Mus musculus Aldoart1 (Fructose-bisphosphate aldolase)

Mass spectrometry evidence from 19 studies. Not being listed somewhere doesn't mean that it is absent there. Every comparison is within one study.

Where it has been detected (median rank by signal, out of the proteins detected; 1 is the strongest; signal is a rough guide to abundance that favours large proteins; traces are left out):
Renca cells [#68 of 920 (1 study)]
full-grown oocytes [#220 of 4200 (1 study)]
mini-oocytes [#460 of 6000 (1 study)]
sperm [#540 of 4200 (3 studies, 29 to 600)]
rectus femoris muscle [#840 of 2700 (1 study)]
cortex [#1300 of 4200 (1 study)]
muscle [#1300 of 2200 (2 studies, 370 to 2300)]
heart [#2500 of 4400 (2 studies, 2100 to 2900)]
testis [#2400 of 3600 (3 studies, 490 to 2800)]
anterior presomitic mesoderm [#4800 of 7500 (1 study)]

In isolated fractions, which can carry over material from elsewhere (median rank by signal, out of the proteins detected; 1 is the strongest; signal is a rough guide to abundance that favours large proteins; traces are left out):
cultured cancer cell lines, extracellular vesicles [#210 of 1400 (1 study)]
skeletal muscle, soluble fraction [#320 of 3100 (1 study)]
skeletal muscle, insoluble fraction [#460 of 1800 (1 study)]

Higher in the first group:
TLR9 ligand added vs none, in Rock1 knockout B cells stimulated with anti-IgM and anti-CD40 — splenic CD23+ B cells from mice, purified and stimulated in vitro — 2.2x (n=4)
4 weeks vs 1 week of age — brain of C57BL/6J mice — 8.1x (n=9)

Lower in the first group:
4F mini-oocytes (day 21) vs in vivo fully grown oocytes — oocyte-like cells (mini-oocytes) induced in culture from mouse embryonic stem cells vs fully grown oocytes collected from ovaries of mice — 2.6x (n=3)
8F mini-oocytes (day 21) vs in vivo fully grown oocytes — oocyte-like cells (mini-oocytes) induced in culture from mouse embryonic stem cells vs fully grown oocytes collected from ovaries of mice — 2x (n=3)